Staphylococcus aureus SAUSA300_0359 (Trans-sulfuration enzyme family protein)

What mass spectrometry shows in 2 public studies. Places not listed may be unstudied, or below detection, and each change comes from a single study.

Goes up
* growth on bovine serum vs growth on BHI, in Staphylococcus aureus JE2 (MRSA) cultures grown on agar: quantified only in Serum (n=5)

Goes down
* growth in milk vs growth on bovine serum, in Staphylococcus aureus JE2 (MRSA) cultures grown on agar: quantified only in Serum (n=5)

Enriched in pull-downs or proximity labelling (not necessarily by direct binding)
* PL11 probe enrichment vs DMSO, in probe-labelled proteins enriched from live Staphylococcus aureus USA300 TnpdxS cells: 4.7× (n=3)